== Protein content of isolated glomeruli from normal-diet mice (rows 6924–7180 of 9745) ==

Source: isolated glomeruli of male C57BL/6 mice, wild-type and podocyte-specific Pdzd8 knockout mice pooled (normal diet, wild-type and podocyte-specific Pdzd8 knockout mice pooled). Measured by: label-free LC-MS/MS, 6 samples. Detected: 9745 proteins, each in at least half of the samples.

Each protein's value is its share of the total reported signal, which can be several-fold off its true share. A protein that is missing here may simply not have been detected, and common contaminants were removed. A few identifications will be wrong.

- Kctd5  3.2 ppm
- Klhl20  3.2 ppm
- Tnfaip3  3.2 ppm
- Evc  3.2 ppm
- Tsen15  3.2 ppm
- Mid2  3.2 ppm
- Mospd1  3.2 ppm
- Ugt2b38  3.2 ppm
- Mafb  3.2 ppm
- Gcfc2  3.2 ppm
- Art3  3.2 ppm
- Tmem62  3.2 ppm
- Ttc17  3.2 ppm
- Anks6  3.2 ppm
- Man1c1  3.2 ppm
- Aasdhppt  3.2 ppm
- Kmt5b  3.2 ppm
- Ankrd26  3.2 ppm
- Rilp  3.2 ppm
- Slc35d1  3.2 ppm
- Pde10a  3.2 ppm
- Q8R092 (Protein C1orf43 homolog)  3.2 ppm
- Cd177  3.2 ppm
- Stard3nl  3.2 ppm
- Dhtkd1  3.2 ppm
- Tmem94  3.2 ppm
- Angptl8  3.2 ppm
- Gdf10  3.2 ppm
- Wrap53  3.2 ppm
- Pbx2  3.2 ppm
- Phf21a  3.2 ppm
- Abcc2  3.2 ppm
- Cibar1  3.2 ppm
- Trmt61a  3.2 ppm
- Casp2  3.2 ppm
- Gbp5  3.2 ppm
- Mrps18a  3.2 ppm
- Tmem147  3.2 ppm
- Flrt1  3.2 ppm
- Appbp2  3.2 ppm
- Ftsj1  3.1 ppm
- Jmjd6  3.1 ppm
- Rybp  3.1 ppm
- Cadps2  3.1 ppm
- Znf451  3.1 ppm
- C1ra  3.1 ppm
- Sgsm3  3.1 ppm
- Usp11  3.1 ppm
- Bag2  3.1 ppm
- Utp3  3.1 ppm
- Mthfsl  3.1 ppm
- Nat8  3.1 ppm
- Rab30  3.1 ppm
- Mthfsd  3.1 ppm
- Mef2a  3.1 ppm
- Hmg20b  3.1 ppm
- Nop53  3.1 ppm
- Mrps18c  3.1 ppm
- Rlig1  3.1 ppm
- Aspdh  3.1 ppm
- Ears2  3.1 ppm
- Rdh16f2  3.1 ppm
- Pik3r2  3.1 ppm
- Unkl  3.1 ppm
- Klk1  3.1 ppm
- Atf7  3.1 ppm, seen in 5 of 6
- Reep4  3.1 ppm
- Rap2b  3.1 ppm
- Ift27  3.1 ppm
- Rfesd  3.1 ppm
- Fgd1  3.1 ppm
- Csgalnact2  3.1 ppm
- Armcx4  3.1 ppm
- Haus3  3.1 ppm
- Grip2  3.1 ppm
- Pop4  3.1 ppm
- Slc35b4  3.1 ppm
- Tysnd1  3.1 ppm
- Bid  3.1 ppm
- Kti12  3.1 ppm
- Znf281  3.1 ppm
- Galnt18  3.1 ppm
- Tacstd2  3.1 ppm
- Foxp1  3.1 ppm
- Cyb5r4  3.1 ppm
- Rnf11  3.1 ppm
- Fam151b  3.1 ppm
- Ptcd2  3.1 ppm
- Fbln2  3.1 ppm
- Hat1  3.1 ppm
- Xaf1  3.1 ppm
- Tyro3  3.1 ppm
- Lpin1  3.1 ppm
- Ing3  3.1 ppm
- Snip1  3.1 ppm
- Nat9  3.1 ppm
- Ptbp2  3.1 ppm
- Clec14a  3.1 ppm
- Znf524  3.1 ppm
- Naip2  3.1 ppm
- Jtb  3.1 ppm
- Egfr  3 ppm
- Ten1  3 ppm
- Sgms1  3 ppm
- Traf3ip2  3 ppm
- Iffo2  3 ppm
- Aldh1b1  3 ppm
- Cct6b  3 ppm
- Dusp22  3 ppm
- Mup10  3 ppm
- Atn1  3 ppm
- B4gat1  3 ppm
- Dph1  3 ppm
- Eef1akmt1  3 ppm
- Ptprs  3 ppm
- Nek3  3 ppm
- Kpna1  3 ppm
- Card6  3 ppm
- Gldc  3 ppm
- Emb  3 ppm, seen in 5 of 6
- Znf423  3 ppm
- Pard6g  3 ppm
- Bmx  3 ppm
- Map3k1  3 ppm
- Bahd1  3 ppm
- Dcn  3 ppm
- Mfsd3  3 ppm
- Ccdc137  3 ppm
- Tbc1d2  3 ppm
- Ndor1  3 ppm
- Tbkbp1  3 ppm
- Rabl2  3 ppm
- Cep57  3 ppm
- Tecpr2  3 ppm
- Bcor  3 ppm
- Lrrc49  3 ppm
- Slc34a1  3 ppm
- Yaf2  3 ppm
- Ift88  3 ppm
- Acat3  3 ppm
- Slc16a1  3 ppm
- Sugp2  3 ppm
- Ube2s  3 ppm
- Rab3ip  3 ppm
- Actr6  3 ppm
- Vezt  3 ppm
- Sat2  3 ppm
- Ap3m2  3 ppm
- Abitram  2.9 ppm
- Bpifa2  2.9 ppm
- Sgk2  2.9 ppm
- Reep2  2.9 ppm
- Zfp62  2.9 ppm
- Mrps17  2.9 ppm
- Gpm6a  2.9 ppm, seen in 5 of 6
- Rab11fip3  2.9 ppm
- Klhl5  2.9 ppm
- Klhl15  2.9 ppm
- Pdf  2.9 ppm
- Brf1  2.9 ppm
- Bet1l  2.9 ppm
- Znf768  2.9 ppm
- Elp5  2.9 ppm
- Trpc6  2.9 ppm
- Steap2  2.9 ppm
- Grb14  2.9 ppm
- Proser1  2.9 ppm
- Manea  2.9 ppm
- Coch  2.9 ppm
- Dut  2.9 ppm
- Spns1  2.9 ppm
- Atp6v1g3  2.9 ppm
- Paat  2.9 ppm
- Kdm5c  2.9 ppm
- Zcchc24  2.9 ppm
- Cib1  2.9 ppm
- Smco3  2.9 ppm
- Phrf1  2.9 ppm
- Pdcd2l  2.9 ppm
- Txndc11  2.9 ppm
- Ski  2.9 ppm
- Rnf135  2.9 ppm
- Fpgt  2.9 ppm
- Fa2h  2.9 ppm
- Nsmce1  2.9 ppm
- LRWD1  2.9 ppm
- Fbxo42  2.9 ppm
- Noc3l  2.9 ppm
- Trmt112  2.9 ppm
- Gpbp1  2.9 ppm
- Gsta3  2.9 ppm
- Dhps  2.9 ppm
- Ptprf  2.9 ppm
- Desi1  2.9 ppm
- Abca13  2.9 ppm, seen in 5 of 6
- Sdhaf4  2.9 ppm
- Pex39  2.9 ppm
- Pvr  2.9 ppm
- Itfg1  2.9 ppm
- Cerk  2.9 ppm
- Zbed6  2.9 ppm
- Clcnkb  2.9 ppm
- Coq10b  2.9 ppm
- Nlk  2.9 ppm
- Wdr54  2.9 ppm
- Anks3  2.9 ppm
- Tm7sf3  2.9 ppm
- Tlr7  2.9 ppm
- Cbx8  2.9 ppm
- Epha4  2.8 ppm
- Ighv1-43  2.8 ppm, seen in 5 of 6
- Tmem126b  2.8 ppm
- Mrpl48  2.8 ppm
- Smyd2  2.8 ppm
- Orc5  2.8 ppm
- Pnmal2  2.8 ppm
- Zfp644  2.8 ppm
- Znf428  2.8 ppm
- Fbxo11  2.8 ppm
- Cebpzos  2.8 ppm
- Cyp26a1  2.8 ppm
- Aatk  2.8 ppm
- Dusp12  2.8 ppm
- Znf280d  2.8 ppm
- Rrp7a  2.8 ppm
- Tbc1d12  2.8 ppm
- Timm10b  2.8 ppm
- Sytl4  2.8 ppm
- Uty  2.8 ppm
- Airim  2.8 ppm
- Nol4l  2.8 ppm
- Cd74  2.8 ppm
- B3galt2  2.8 ppm
- Tmem120b  2.8 ppm
- Papln  2.8 ppm
- Zkscan3  2.8 ppm
- Plscr3  2.8 ppm
- Armc9  2.8 ppm
- Haus8  2.8 ppm
- Trak1  2.8 ppm
- Zbtb45  2.8 ppm
- Lrrc14  2.8 ppm
- Zfp362  2.8 ppm
- Mppe1  2.8 ppm
- Psmg4  2.8 ppm
- Arhgap42  2.8 ppm
- Tmod1  2.8 ppm
- Dph2  2.8 ppm
- Fzd2  2.8 ppm
- Spp2  2.8 ppm
- Fbxl15  2.8 ppm
- Ago4  2.8 ppm
- Pde4c  2.8 ppm
- Nmnat3  2.8 ppm
- Akap7  2.8 ppm
- Gm50478  2.8 ppm, seen in 5 of 6
- Eno3  2.7 ppm